# CCDC134 – Coiled-coil domain-containing protein 134, Homo sapiens (entries 1 to 233 of 467)

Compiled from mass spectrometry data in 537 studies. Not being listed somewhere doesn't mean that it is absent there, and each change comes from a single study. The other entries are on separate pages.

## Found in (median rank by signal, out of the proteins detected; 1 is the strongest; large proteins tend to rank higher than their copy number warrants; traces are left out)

- SK-MEL-2 cells [#940 of 6600 (1 study)]
- IGROV1 cells [#1100 of 5200 (1 study)]
- Flp-In T-REx 293 cells [#1400 of 8300 (1 study)]
- neural stem cells [#1600 of 8400 (2 studies, 1500 to 1700)]
- HD-MB03 cells [#1200 of 4300 (2 studies, 1100 to 1200)]
- IMR-90 cells [#1700 of 7500 (1 study)]
- SNU-C5 cells [#1900 of 8000 (1 study)]
- RD cells [#1900 of 7700 (2 studies, 1700 to 2000)]
- SNU-C5 cells (Homo sapiens with Escherichia coli) [#2100 of 9100 (1 study)]
- JHOC-5 cells [#1800 of 6900 (2 studies, 1400 to 2200)]
- SKOV3-IP1 cells [#1700 of 6300 (1 study)]
- osteosarcoma cells [#1800 of 7100 (1 study)]
- Huh7 cells (Homo sapiens with MERS coronavirus) [#1800 of 6900 (1 study)]
- SK-OV-3 cells [#1500 of 4900 (2 studies, 1400 to 1600)]
- KURAMOCHI cells [#1600 of 5100 (1 study)]
- double-positive cells [#1700 of 5800 (1 study)]
- granulosa cells [#1500 of 4000 (4 studies, 1300 to 1600)]
- OMM2.3 cells [#1300 of 3300 (1 study)]
- prostate cancer cells [#2400 of 9600 (1 study)]
- Calu-3 cells (Homo sapiens with Severe acute respiratory syndrome coronavirus 2) [#2100 of 7400 (4 studies, 1600 to 3100)]
- neurons [#1900 of 5800 (1 study)]
- 451Lu cells [#1500 of 4000 (1 study)]
- T47D cells [#1600 of 4300 (6 studies, 1400 to 3300)]
- H441 cells [#2200 of 7700 (2 studies, 1900 to 2500)]
- MEL202 R625G-DEG cells [#2200 of 7900 (1 study)]
- HMC3 cells [#2300 of 8100 (2 studies, 2200 to 2400)]
- SaOS-2 cells [#1900 of 5400 (2 studies, 1100 to 2700)]
- HFFF2 cells (Homo sapiens with Human betaherpesvirus 5) [#2100 of 6800 (1 study)]
- blastocyst [#2000 of 5800 (1 study)]
- T-ALL cells [#2200 of 7500 (1 study)]
- N/TERT-1 keratinocytes [#2200 of 6900 (1 study)]
- LP-1 cells [#2400 of 8100 (1 study)]
- diffuse intrinsic pontine glioma cells [#1600 of 3800 (1 study)]
- HEK293T cells (Homo sapiens with Severe acute respiratory syndrome coronavirus 2) [#1900 of 5200 (1 study)]
- HCT-15 cells [#2100 of 5900 (2 studies, 1200 to 2900)]
- LPS141 cells [#2200 of 6600 (1 study)]
- KM12SM cells [#2200 of 6700 (1 study)]
- RD cells (Homo sapiens with Enterovirus A71) [#1400 of 2600 (1 study)]
- Calu-3 cells [#2300 of 7400 (2 studies, 2000 to 2700)]
- osteoblasts [#2300 of 7100 (1 study)]
- OV231 cells [#2300 of 7200 (1 study)]
- bone marrow mesenchymal stem cells [#2300 of 7100 (1 study)]
- 1411H cells [#1300 of 2100 (1 study)]
- microglia [#2300 of 7200 (1 study)]
- CD8+ CAR-T cells [#2200 of 6400 (1 study)]
- lymphoma cell lines [#2700 of 9100 (1 study)]
- Huh7 cells [#2400 of 7400 (9 studies, middle half 2100 to 2800)]
- kidney organoids [#1700 of 3500 (1 study)]
- 1321N1 cells [#3000 of 11000 (1 study)]
- iPSC-derived cardiomyocytes [#2600 of 8500 (2 studies, 1900 to 3300)]
- HepG2 cells [#2400 of 7200 (15 studies, middle half 2100 to 3000)]
- SK-N-BE(2) cells [#2400 of 6600 (2 studies, 1100 to 3700)]
- SNU-387 cells [#2300 of 6300 (2 studies, 1300 to 3400)]
- RH36 cells [#1900 of 4300 (1 study)]
- U2OS cells [#2500 of 7000 (10 studies, middle half 2200 to 3100)]
- testis [#2200 of 5700 (1 study)]
- WM239A cells [#2600 of 7200 (1 study)]
- CaOV3 cells [#2200 of 5000 (1 study)]
- giant cell tumor of bone cells [#2600 of 7000 (1 study)]
- OPM-2 cells [#2800 of 8100 (1 study)]
- Jurkat cells [#2500 of 6800 (11 studies, middle half 2200 to 2900)]
- T24 cells [#2400 of 6400 (2 studies, 1800 to 3000)]
- iPSC-derived macrophages [#2600 of 7200 (2 studies, 2100 to 3100)]
- Mast97 cells [#2900 of 8700 (1 study)]
- aortic smooth muscle cells [#2300 of 5300 (1 study)]
- HCC1937 cells [#2000 of 4100 (1 study)]
- SW480 cells [#2600 of 6900 (7 studies, 2400 to 3500)]
- SeAx cells [#1900 of 3500 (1 study)]
- HEK293 cells [#2700 of 7000 (33 studies, middle half 1800 to 2800)]
- SK-MEL-28 cells [#2600 of 7000 (2 studies, 2100 to 3200)]
- embryonic stem cells [#2700 of 7200 (5 studies, 2300 to 3900)]
- GSC456 glioblastoma stem cells [#2700 of 7000 (1 study)]
- astrocytes (Homo sapiens with Human immunodeficiency virus 1 with Severe acute respiratory syndrome coronavirus 2) [#2400 of 5600 (1 study)]
- MAST109 cells [#3000 of 8700 (1 study)]
- KM12C cells [#2600 of 6800 (1 study)]
- liver [#2700 of 7000 (3 studies, 2100 to 3200)]
- Hs 578T cells [#2400 of 5600 (2 studies, 2300 to 2600)]
- bone marrow stromal stem cells [#2000 of 3700 (1 study)]
- H1299 cells [#2800 of 7300 (3 studies, 2500 to 4600)]
- iPSC-derived cardiac cells [#2700 of 6800 (1 study)]
- SK-N-BE(2)-C cells [#2200 of 4700 (1 study)]
- OCI-AML3 cells [#1700 of 2900 (1 study)]
- AC16 cells [#2600 of 6500 (2 studies, 1700 to 3500)]
- DLD-1 cells [#2900 of 7800 (4 studies, 2000 to 3700)]
- leukemic stem/progenitor cells [#2900 of 7800 (1 study)]
- DU145 cells [#2600 of 6200 (2 studies, 2400 to 2800)]
- differentiated neural progenitor cells [#2500 of 5900 (1 study)]
- iPSC-derived cardiomyocyte differentiation culture [#2200 of 4400 (1 study)]
- MOLT-4 cells [#2600 of 6100 (1 study)]
- MOLM-13 cells [#2700 of 6600 (2 studies, 2100 to 3400)]
- astrocytes (Homo sapiens with Severe acute respiratory syndrome coronavirus 2) [#2500 of 5600 (1 study)]
- aortic endothelial cells [#3100 of 8600 (1 study)]
- HEK293A cells [#2200 of 4400 (1 study)]
- PEO1 cells [#2700 of 6300 (1 study)]
- lung tumor [#2800 of 6800 (2 studies, 2000 to 3600)]
- mobilized peripheral blood CD34+ cells [#3100 of 8300 (1 study)]
- HL-60 cells [#2500 of 5500 (4 studies, 1800 to 3700)]
- NCI-H2030 cells [#2700 of 6200 (1 study)]
- HEK293T cells [#2700 of 6400 (25 studies, middle half 2300 to 3400)]
- BT-20 cells [#3100 of 8100 (1 study)]
- MV4-11 cells [#2900 of 7000 (4 studies, 2400 to 3500)]
- Huh7 cells (Homo sapiens with SARS coronavirus) [#2800 of 6500 (1 study)]
- cerebral organoids [#2800 of 6500 (6 studies, 1800 to 4100)]
- fibroblasts (Homo sapiens with human cytomegalovirus) [#2800 of 6600 (1 study)]
- Merkel cell carcinoma xenograft tumor (Homo sapiens with Mus musculus) [#3600 of 11000 (1 study)]
- THP-1 macrophages (Homo sapiens with Vaccinia virus) [#3000 of 7200 (1 study)]
- KM12 cells [#2900 of 6700 (1 study)]
- OVSAHO cells [#2500 of 5000 (1 study)]
- VL-17A cells [#2700 of 6100 (1 study)]
- melanoma [#3000 of 7400 (2 studies, 1200 to 4800)]
- astrocytes [#2600 of 5600 (1 study)]
- KM12L4a cells [#2600 of 5600 (1 study)]
- mammary epithelial and breast cancer cell lines [#2300 of 4300 (1 study)]
- mammary xenograft tumor (Homo sapiens with Mus musculus) [#3200 of 8100 (1 study)]
- HUVEC [#3300 of 8500 (3 studies, 3100 to 3800)]
- induced pluripotent stem cells [#3200 of 7900 (11 studies, middle half 2700 to 3400)]
- LS174T cells [#2800 of 6000 (1 study)]
- patient-derived glioblastoma cells [#2300 of 4100 (1 study)]
- BeWo b30 cells [#2200 of 4000 (1 study)]
- PNT1A cells [#2600 of 5300 (1 study)]
- 2-cell embryo [#2800 of 6100 (1 study)]
- CD4+ T cells [#3200 of 7700 (2 studies, 3000 to 3300)]
- BE(2)-C cells [#3100 of 7400 (1 study)]
- ChiPS4 cells [#2200 of 3900 (1 study)]
- skin tumor [#2900 of 6500 (1 study)]
- gastric cancer cell lines [#3100 of 7500 (1 study)]
- neuroblastoma cells [#2200 of 3800 (1 study)]
- LM2 cells [#3100 of 7400 (1 study)]
- HFF-1 cells [#3100 of 7200 (2 studies, 2900 to 3300)]
- kidney endothelial cells [#3300 of 8500 (1 study)]
- CD4+ CAR-T cells [#2600 of 5100 (1 study)]
- lung adenocarcinoma cells [#3100 of 7100 (2 studies, 3000 to 3200)]
- neural progenitor cells [#3100 of 7300 (3 studies, 1500 to 3900)]
- Flp-In 293 cells [#3200 of 7700 (1 study)]
- A2780 cells [#3200 of 7300 (3 studies, 1900 to 3600)]
- HEK293 Flp-In cells [#3400 of 8400 (1 study)]
- H460 cells [#3000 of 6500 (1 study)]
- KYSE-270 cells [#3400 of 8300 (1 study)]
- proximal tubular epithelial cells [#3000 of 6400 (1 study)]
- cultured cancer cells [#3400 of 8300 (1 study)]
- embryoid bodies [#2600 of 4700 (1 study)]
- HMy2.C1R cells [#3300 of 7700 (1 study)]
- T-REx-293 cells [#3100 of 7100 (2 studies, 3000 to 3300)]
- THP-1 cells (Homo sapiens with Semliki Forest virus) [#2600 of 4900 (1 study)]
- BT-549 cells [#2900 of 5900 (4 studies, 1600 to 3900)]
- MIA PaCa-2 cells [#3000 of 6500 (6 studies, 2200 to 3700)]
- HT-29 cells [#3600 of 9100 (3 studies, 3200 to 4300)]
- SU.86.86 cells [#3400 of 7900 (1 study)]
- ES-2 cells [#2600 of 4800 (1 study)]
- brain endothelial cells [#3500 of 8500 (1 study)]
- HepAD38 cells [#2500 of 4400 (1 study)]
- KCNR cells [#3500 of 8700 (1 study)]
- rectal cancer [#2400 of 4000 (1 study)]
- prostate cancer organoids [#3200 of 7100 (1 study)]
- MEG-01 cells [#3300 of 7400 (1 study)]
- NBL-S cells [#2400 of 3900 (1 study)]
- stem cell-derived islets [#2600 of 4700 (1 study)]
- cholangiocytes [#3300 of 7500 (1 study)]
- COR-L24 cells [#3500 of 8500 (1 study)]
- SK-BR-3 cells [#2900 of 5700 (2 studies, 2600 to 3200)]
- SW620 cells [#3200 of 6800 (3 studies, 2700 to 3800)]
- C-28/I2 cells [#2400 of 3800 (1 study)]
- pericytes (Homo sapiens with Human immunodeficiency virus 1 with Severe acute respiratory syndrome coronavirus 2) [#3100 of 6500 (1 study)]
- lung endothelial cells [#3600 of 8500 (1 study)]
- OE19 cells [#2200 of 3200 (1 study)]
- OCI-Ly1 cells [#3500 of 7900 (1 study)]
- Caco-2 cells [#2600 of 4500 (3 studies, 1600 to 3700)]
- stem cell-derived cerebral organoids [#2900 of 5600 (1 study)]
- ARPE-19 cells [#3200 of 6600 (2 studies, 2300 to 4100)]
- Huh7 cells (Homo sapiens with Severe acute respiratory syndrome coronavirus 2) [#3000 of 5900 (2 studies, 2600 to 3500)]
- HFFF-TERT fibroblasts (Homo sapiens with Human betaherpesvirus 5) [#3500 of 7800 (1 study)]
- OV81.2 cells [#3400 of 7200 (1 study)]
- MCF-7 cells [#3400 of 7100 (10 studies, middle half 3100 to 4300)]
- iPSC-derived neuronal cells [#3500 of 7600 (1 study)]
- colon cancer cells [#3100 of 6100 (1 study)]
- glioblastoma cells [#2900 of 5400 (4 studies, 1800 to 4500)]
- fibroblasts (Homo sapiens with Human betaherpesvirus 5) [#3300 of 6900 (1 study)]
- NIH:OVCAR-3 cells [#2800 of 4900 (1 study)]
- AGS cells [#2900 of 5300 (3 studies, 2400 to 3400)]
- NB1 cells [#3700 of 8300 (2 studies, 3600 to 3700)]
- pericytes (Homo sapiens with Severe acute respiratory syndrome coronavirus 2) [#3200 of 6500 (1 study)]
- MCF7 and T47D cells [#3500 of 7400 (1 study)]
- LS180 cells [#4200 of 11000 (1 study)]
- THP-1 cells [#2900 of 5100 (13 studies, middle half 2400 to 3500)]
- pancreatic cancer cells [#3200 of 6300 (3 studies, 2100 to 4000)]
- 22Rv1 cells [#3200 of 6300 (4 studies, 2800 to 3400)]
- HAP1 cells [#3400 of 7100 (9 studies, middle half 2600 to 4000)]
- liver endothelial cells [#3800 of 8400 (1 study)]
- HFF-1 cells (Homo sapiens with Human betaherpesvirus 5) [#2900 of 5100 (1 study)]
- cervical squamous cell carcinoma cells [#3300 of 6300 (1 study)]
- NCI-H929 cells [#3800 of 8500 (1 study)]
- dermal microvascular endothelial cells [#3400 of 6700 (2 studies, 2900 to 3900)]
- cardiac organoids [#2600 of 3900 (1 study)]
- iPSC-derived midbrain progenitor cells [#3400 of 6700 (1 study)]
- THP-1 macrophages [#3100 of 5500 (5 studies, 2800 to 3500)]
- LNCaP cells [#3300 of 6300 (3 studies, 3200 to 3300)]
- RPTEC/TERT1 cells [#2600 of 4000 (1 study)]
- blood outgrowth endothelial cells [#3800 of 8300 (1 study)]
- colorectal cancer organoids [#3300 of 6200 (1 study)]
- HPAC cells [#3300 of 6100 (1 study)]
- HEL cells [#3100 of 5500 (1 study)]
- TEX cells [#3400 of 6800 (1 study)]
- A549 cells (Homo sapiens with Influenza A virus) [#4000 of 8800 (2 studies, 3500 to 4400)]
- SUM159PT cells [#3300 of 6000 (4 studies, 1700 to 4400)]
- 1BR3-hTERT cells [#3600 of 7400 (1 study)]
- BT-474 cells [#3200 of 5600 (3 studies, 1900 to 3200)]
- nasal epithelium ALI culture [#2800 of 4300 (1 study)]
- HCT116 cells [#3500 of 6700 (16 studies, middle half 2800 to 3700)]
- Panc-1 cells [#3500 of 6600 (5 studies, 3100 to 5000)]
- nasal epithelium ALI culture (Homo sapiens with Severe acute respiratory syndrome coronavirus 2) [#2800 of 4300 (1 study)]
- NALM-6 cells [#3900 of 8100 (1 study)]
- Hep3B2.1-7 cells [#3500 of 6600 (1 study)]
- jejunal mucosa [#3500 of 6400 (1 study)]
- pericytes [#3500 of 6500 (1 study)]
- A431 cells [#3800 of 7900 (3 studies, 2900 to 4700)]
- Panc 10.05 cells [#3200 of 5500 (1 study)]
- peripheral blood mononuclear cells [#3500 of 6600 (1 study)]
- EBC-1 cells [#3100 of 5000 (2 studies, 2000 to 4200)]
- fibroblasts (Homo sapiens with Murine respirovirus) [#3700 of 7300 (1 study)]
- HFFF2 cells [#3500 of 6700 (1 study)]
- Ramos cells [#3500 of 6600 (3 studies, 2900 to 4300)]
- trophectoderm-like cells [#4000 of 8600 (1 study)]
- MCF10A cells [#3700 of 7200 (5 studies, 3400 to 4600)]
- patient-derived tumoroids [#3500 of 6600 (1 study)]
- pluripotent stem cells [#3300 of 5600 (1 study)]
- cardiac endothelial cells [#4000 of 8400 (1 study)]
- 293T cells [#3800 of 7600 (1 study)]
- K562 cells [#3500 of 6500 (16 studies, middle half 3100 to 3900)]
- Ishikawa cells [#3200 of 5400 (2 studies, 2600 to 3800)]
- NCI-H1975 cells [#3900 of 7900 (1 study)]
- vertebra [#3300 of 5700 (1 study)]
- SW1463 cells [#4100 of 8600 (1 study)]
- fibroblasts [#3800 of 7300 (3 studies, 2200 to 4200)]